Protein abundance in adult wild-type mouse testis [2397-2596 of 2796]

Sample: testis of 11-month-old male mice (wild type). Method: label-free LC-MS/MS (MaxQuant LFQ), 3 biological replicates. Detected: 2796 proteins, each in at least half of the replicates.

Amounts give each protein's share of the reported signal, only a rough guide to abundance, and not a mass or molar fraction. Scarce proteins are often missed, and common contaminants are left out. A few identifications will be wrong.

| symbol | name | share (ppm) | found in |
| --- | --- | --- | --- |
| Tmod3 | Tropomodulin-3 | 18 | 3/3 |
| S100a1 | Protein S100-A1 | 18 | 2/3 |
| Acp6 | Lysophosphatidic acid phosphatase type 6 | 18 | 2/3 |
| Ube2h | Ubiquitin-conjugating enzyme E2 H | 18 | 2/3 |
| Gtpbp1 | GTP-binding protein 1 | 18 | 3/3 |
| Dnajb4 | DnaJ homolog subfamily B member 4 | 18 | 2/3 |
| Ndufa11 | NADH dehydrogenase [ubiquinone] 1 alpha subcomplex subunit 11 | 18 | 3/3 |
| Rab8b | Ras-related protein Rab-8B | 18 | 3/3 |
| Srsf4 | Serine/arginine-rich splicing factor 4 | 18 | 3/3 |
| Capn2 | Calpain-2 catalytic subunit | 18 | 3/3 |
| Tekt3 | Tektin-3 | 18 | 2/3 |
| Cfh | Complement factor H | 17 | 2/3 |
| Polr2e | DNA-directed RNA polymerases I, II, and III subunit RPABC1 | 17 | 2/3 |
| Kcmf1 | E3 ubiquitin-protein ligase KCMF1 | 17 | 2/3 |
| Faf1 | FAS-associated factor 1 | 17 | 3/3 |
| Ap3s1 | AP-3 complex subunit sigma-1 | 17 | 3/3 |
| Rabggta | Geranylgeranyl transferase type-2 subunit alpha | 17 | 2/3 |
| H1-5 | Histone H1.5 | 17 | 3/3 |
| Luc7l3 | Luc7-like protein 3 | 17 | 2/3 |
| Ift46 | Intraflagellar transport protein 46 homolog | 17 | 2/3 |
| Fabp4 | Fatty acid-binding protein, adipocyte | 17 | 2/3 |
| Ift56 | Intraflagellar transport protein 56 | 17 | 2/3 |
| Pym1 | Partner of Y14 and mago | 17 | 2/3 |
| Sppl2c | Signal peptide peptidase-like 2C | 17 | 2/3 |
| Ubac2 | Ubiquitin-associated domain-containing protein 2 | 17 | 3/3 |
| Gng12 | Guanine nucleotide-binding protein G(I)/G(S)/G(O) subunit gamma-12 | 17 | 2/3 |
| Nudcd3 | NudC domain-containing protein 3 | 17 | 3/3 |
| Cog5 | Conserved oligomeric Golgi complex subunit 5 | 17 | 2/3 |
| Asph | Aspartyl/asparaginyl beta-hydroxylase | 17 | 2/3 |
| Slc25a12 | Electrogenic aspartate/glutamate antiporter SLC25A12, mitochondrial | 17 | 3/3 |
| Sorbs1 | Sorbin and SH3 domain-containing protein 1 | 17 | 3/3 |
| Ranbp17 | Ran-binding protein 17 | 17 | 2/3 |
| Preb | Guanine nucleotide-exchange factor SEC12 | 17 | 2/3 |
| Asz1 | Ankyrin repeat, SAM and basic leucine zipper domain-containing protein 1 | 17 | 2/3 |
| Pds5a | Sister chromatid cohesion protein PDS5 homolog A | 17 | 2/3 |
| Ndrg1 | Protein NDRG1 | 17 | 2/3 |
| Trmt112 | Multifunctional methyltransferase subunit TRM112-like protein | 17 | 2/3 |
| Pycard | Apoptosis-associated speck-like protein containing a CARD | 17 | 2/3 |
| Inha | Inhibin alpha chain | 17 | 3/3 |
| Sat2 | Thialysine N-epsilon-acetyltransferase | 17 | 2/3 |
| Spag1 | Sperm-associated antigen 1 | 17 | 2/3 |
| Rheb | GTP-binding protein Rheb | 17 | 2/3 |
| Tgoln1/Tgoln2 | Trans-Golgi network integral membrane protein 1 | 16 | 3/3 |
| Hebp2 | Heme-binding protein 2 | 16 | 2/3 |
| Dynlrb1 | Dynein light chain roadblock-type 1 | 16 | 2/3 |
| Osbpl11 | Oxysterol-binding protein-related protein 11 | 16 | 2/3 |
| Pofut2 | GDP-fucose protein O-fucosyltransferase 2 | 16 | 3/3 |
| Fhl2 | Four and a half LIM domains protein 2 | 16 | 2/3 |
| Ddx20 | Probable ATP-dependent RNA helicase DDX20 | 16 | 2/3 |
| Chtop | Chromatin target of PRMT1 protein | 16 | 2/3 |
| Aspn | Asporin | 16 | 2/3 |
| Pih1d1 | PIH1 domain-containing protein 1 | 16 | 2/3 |
| Fyco1 | FYVE and coiled-coil domain-containing protein 1 | 16 | 2/3 |
| Ppp3r2 | Calcineurin subunit B type 2 | 16 | 2/3 |
| Ppp4r3a/Ppp4r3b | Serine/threonine-protein phosphatase 4 regulatory subunit 3A | 16 | 3/3 |
| Tppp3 | Tubulin polymerization-promoting protein family member 3 | 16 | 2/3 |
| Mapk14 | Mitogen-activated protein kinase 14 | 16 | 2/3 |
| Scyl1 | N-terminal kinase-like protein | 16 | 3/3 |
| Ubfd1 | Ubiquitin domain-containing protein UBFD1 | 16 | 2/3 |
| Col3a1 | Collagen alpha-1(III) chain | 16 | 2/3 |
| Rabgap1l | Rab GTPase-activating protein 1-like | 16 | 3/3 |
| Pam16 | Mitochondrial import inner membrane translocase subunit TIM16 | 16 | 2/3 |
| Trip13 | Pachytene checkpoint protein 2 homolog | 16 | 2/3 |
| Serpina3n | Serine protease inhibitor A3N | 16 | 3/3 |
| Prss55 | Serine protease 55 | 16 | 2/3 |
| Rpap3 | RNA polymerase II-associated protein 3 | 15 | 2/3 |
| Rela | Transcription factor p65 | 15 | 3/3 |
| Egfr | Epidermal growth factor receptor | 15 | 3/3 |
| Tma7 | Translation machinery-associated protein 7 | 15 | 2/3 |
| Bckdhb | 2-oxoisovalerate dehydrogenase subunit beta, mitochondrial | 15 | 2/3 |
| Selenos | Selenoprotein S | 15 | 3/3 |
| Rabep1 | Rab GTPase-binding effector protein 1 | 15 | 2/3 |
| Rassf2 | Ras association domain-containing protein 2 | 15 | 2/3 |
| Ttc5 | Tetratricopeptide repeat protein 5 | 15 | 3/3 |
| Lims1 | LIM and senescent cell antigen-like-containing domain protein 1 | 15 | 2/3 |
| Xrcc6 | X-ray repair cross-complementing protein 6 | 15 | 3/3 |
| Pdlim5 | PDZ and LIM domain protein 5 | 15 | 2/3 |
| Vac14 | Protein VAC14 homolog | 15 | 3/3 |
| Nelfb | Negative elongation factor B | 15 | 2/3 |
| Rbm26 | RNA-binding protein 26 | 15 | 2/3 |
| Exoc8 | Exocyst complex component 8 | 15 | 2/3 |
| Anpep | Aminopeptidase N | 15 | 3/3 |
| Ube3c | Ubiquitin-protein ligase E3C | 15 | 2/3 |
| Naa50 | N-alpha-acetyltransferase 50 | 15 | 2/3 |
| Hsd17b8 | (3R)-3-hydroxyacyl-CoA dehydrogenase | 15 | 2/3 |
| Tmem43 | Transmembrane protein 43 | 15 | 3/3 |
| Vnn1 | Pantetheinase | 15 | 3/3 |
| Sdr39u1 | Epimerase family protein SDR39U1 | 15 | 2/3 |
| Gpx3 | Glutathione peroxidase 3 | 15 | 2/3 |
| Itih3 | Inter-alpha-trypsin inhibitor heavy chain H3 | 15 | 3/3 |
| Gnaq | Guanine nucleotide-binding protein G(q) subunit alpha | 15 | 2/3 |
| Alpl | Alkaline phosphatase, tissue-nonspecific isozyme | 15 | 2/3 |
| Nudt4 | Diphosphoinositol polyphosphate phosphohydrolase 2 | 15 | 3/3 |
| Rwdd1 | RWD domain-containing protein 1 | 15 | 2/3 |
| Reps1 | RalBP1-associated Eps domain-containing protein 1 | 15 | 2/3 |
| Gtf2f2 | General transcription factor IIF subunit 2 | 15 | 2/3 |
| Abracl | Costars family protein ABRACL | 15 | 2/3 |
| Arfgap2 | ADP-ribosylation factor GTPase-activating protein 2 | 15 | 2/3 |
| Tekt1 | Tektin-1 | 15 | 2/3 |
| Gpld1 | Phosphatidylinositol-glycan-specific phospholipase D | 15 | 2/3 |
| Garin3 | Golgi-associated RAB2B interactor protein 3 | 15 | 2/3 |
| Gid8 | Glucose-induced degradation protein 8 homolog | 15 | 2/3 |
| Ap2s1 | AP-2 complex subunit sigma | 14 | 2/3 |
| Nid2 | Nidogen-2 | 14 | 2/3 |
| Kiaa2013 | Uncharacterized protein KIAA2013 | 14 | 3/3 |
| Ermp1 | Endoplasmic reticulum metallopeptidase 1 | 14 | 2/3 |
| Mfge8 | Lactadherin | 14 | 2/3 |
| Polr2c | DNA-directed RNA polymerase II subunit RPB3 | 14 | 3/3 |
| Aif1 | Allograft inflammatory factor 1 | 14 | 3/3 |
| Myof | Myoferlin | 14 | 3/3 |
| Commd9 | COMM domain-containing protein 9 | 14 | 2/3 |
| Fads1 | Acyl-CoA (8-3)-desaturase | 14 | 2/3 |
| Pxn | Paxillin | 14 | 2/3 |
| Tbl1x/Tbl1xr1 | F-box-like/WD repeat-containing protein TBL1X | 14 | 2/3 |
| Entpd1 | Ectonucleoside triphosphate diphosphohydrolase 1 | 14 | 2/3 |
| Cimap1a | Ciliary microtubule associated protein 1A | 14 | 2/3 |
| Dmac2l | ATP synthase subunit s, mitochondrial | 14 | 2/3 |
| Ano10 | Anoctamin-10 | 14 | 3/3 |
| Mlf1 | Myeloid leukemia factor 1 | 14 | 2/3 |
| Itga1 | Integrin alpha-1 | 14 | 3/3 |
| Nfu1 | NFU1 iron-sulfur cluster scaffold homolog, mitochondrial | 14 | 2/3 |
| Cmtr1 | Cap-specific mRNA (nucleoside-2'-O-)-methyltransferase 1 | 14 | 3/3 |
| Bola1 | BolA-like protein 1 | 14 | 2/3 |
| Atg4b | Cysteine protease ATG4B | 14 | 2/3 |
| Rab4b | Ras-related protein Rab-4B | 14 | 2/3 |
| Sart1 | U4/U6.U5 tri-snRNP-associated protein 1 | 14 | 2/3 |
| Q8BPC6 | Probable isocitrate dehydrogenase [NAD] gamma 2, mitochondrial | 14 | 2/3 |
| Klkb1 | Plasma kallikrein | 14 | 3/3 |
| Gmppa | Mannose-1-phosphate guanylyltransferase regulatory subunit alpha | 14 | 3/3 |
| Selenot | Thioredoxin reductase-like selenoprotein T | 14 | 2/3 |
| Stx17 | Syntaxin-17 | 13 | 2/3 |
| Cog6 | Conserved oligomeric Golgi complex subunit 6 | 13 | 2/3 |
| Nup160 | Nuclear pore complex protein Nup160 | 13 | 2/3 |
| Ercc2 | General transcription and DNA repair factor IIH helicase subunit XPD | 13 | 3/3 |
| Cnpy3 | Protein canopy homolog 3 | 13 | 3/3 |
| Arhgef2 | Rho guanine nucleotide exchange factor 2 | 13 | 2/3 |
| Casp6 | Caspase-6 | 13 | 2/3 |
| Sort1 | Sortilin | 13 | 3/3 |
| Cbx5 | Chromobox protein homolog 5 | 13 | 2/3 |
| Lamtor2 | Ragulator complex protein LAMTOR2 | 13 | 2/3 |
| Lclat1 | Lysocardiolipin acyltransferase 1 | 13 | 3/3 |
| Stard5 | StAR-related lipid transfer protein 5 | 13 | 3/3 |
| Vrk3 | Serine/threonine-protein kinase VRK3 | 13 | 2/3 |
| Mageb4 | Melanoma-associated antigen B4 | 13 | 3/3 |
| Tubb2b | Tubulin beta-2B chain | 13 | 2/3 |
| Xrcc1 | DNA repair protein XRCC1 | 13 | 2/3 |
| Aasdhppt | L-aminoadipate-semialdehyde dehydrogenase-phosphopantetheinyl transferase | 13 | 3/3 |
| Ift80 | Intraflagellar transport protein 80 homolog | 13 | 2/3 |
| Cpt1b | Carnitine O-palmitoyltransferase 1, muscle isoform | 13 | 2/3 |
| Knstrn | Small kinetochore-associated protein | 13 | 2/3 |
| Ccdc47 | PAT complex subunit CCDC47 | 13 | 2/3 |
| Ptrhd1 | Putative peptidyl-tRNA hydrolase PTRHD1 | 13 | 2/3 |
| Rbks | Ribokinase | 13 | 2/3 |
| Hyi | Putative hydroxypyruvate isomerase | 13 | 2/3 |
| Sdsl | Serine dehydratase-like | 13 | 2/3 |
| Ppp1r8 | Nuclear inhibitor of protein phosphatase 1 | 13 | 2/3 |
| Cog8 | Conserved oligomeric Golgi complex subunit 8 | 13 | 2/3 |
| Pdzk1 | Na(+)/H(+) exchange regulatory cofactor NHE-RF3 | 13 | 2/3 |
| Tbcd | Tubulin-specific chaperone D | 13 | 3/3 |
| Cnot9 | CCR4-NOT transcription complex subunit 9 | 12 | 3/3 |
| Tars2 | Threonine--tRNA ligase, mitochondrial | 12 | 2/3 |
| Pin4 | Peptidyl-prolyl cis-trans isomerase NIMA-interacting 4 | 12 | 3/3 |
| Plxnb2 | Plexin-B2 | 12 | 2/3 |
| Kif2c | Kinesin-like protein KIF2C | 12 | 2/3 |
| Emd | Emerin | 12 | 3/3 |
| Nudcd2 | NudC domain-containing protein 2 | 12 | 3/3 |
| Pyroxd2 | Pyridine nucleotide-disulfide oxidoreductase domain-containing protein 2 | 12 | 2/3 |
| Usp15 | Ubiquitin carboxyl-terminal hydrolase 15 | 12 | 2/3 |
| Stxbp3 | Syntaxin-binding protein 3 | 12 | 2/3 |
| Inpp1 | Inositol polyphosphate 1-phosphatase | 12 | 2/3 |
| Golga1 | Golgin subfamily A member 1 | 12 | 2/3 |
| Ubr2 | E3 ubiquitin-protein ligase UBR2 | 12 | 2/3 |
| Pdpk1 | 3-phosphoinositide-dependent protein kinase 1 | 12 | 2/3 |
| Relch | RAB11-binding protein RELCH | 12 | 2/3 |
| Mindy3 | Ubiquitin carboxyl-terminal hydrolase MINDY-3 | 12 | 2/3 |
| Cnn2 | Calponin-2 | 12 | 2/3 |
| Tmem191 | Transmembrane protein 191 | 12 | 2/3 |
| Hgsnat | Heparan-alpha-glucosaminide N-acetyltransferase | 12 | 2/3 |
| Glyr1 | Cytokine-like nuclear factor N-PAC | 12 | 2/3 |
| Pald1 | Paladin | 12 | 2/3 |
| Rap2b | Ras-related protein Rap-2b | 12 | 2/3 |
| Minpp1 | Multiple inositol polyphosphate phosphatase 1 | 12 | 2/3 |
| Pon2 | Serum paraoxonase/arylesterase 2 | 12 | 3/3 |
| F12 | Coagulation factor XII | 12 | 2/3 |
| Cops7b | COP9 signalosome complex subunit 7b | 12 | 2/3 |
| Coro1a | Coronin-1A | 12 | 3/3 |
| Purb | Transcriptional regulator protein Pur-beta | 12 | 2/3 |
| Csk | Tyrosine-protein kinase CSK | 12 | 3/3 |
| Kctd19 | BTB/POZ domain-containing protein KCTD19 | 12 | 2/3 |
| Trim25 | E3 ubiquitin/ISG15 ligase TRIM25 | 12 | 2/3 |
| Gusb | Beta-glucuronidase | 12 | 3/3 |
| Pdlim7 | PDZ and LIM domain protein 7 | 12 | 2/3 |
| Parg | Poly(ADP-ribose) glycohydrolase | 12 | 2/3 |
| Tsga10 | Testis-specific gene 10 protein | 12 | 2/3 |
| Golph3 | Golgi phosphoprotein 3 | 12 | 2/3 |
| Galm | Galactose mutarotase | 12 | 2/3 |
| Usp8 | Ubiquitin carboxyl-terminal hydrolase 8 | 12 | 2/3 |
| Emc1 | ER membrane protein complex subunit 1 | 11 | 2/3 |
| Ccdc65 | Dynein regulatory complex subunit 2 | 11 | 2/3 |
| Osbpl1a | Oxysterol-binding protein-related protein 1 | 11 | 2/3 |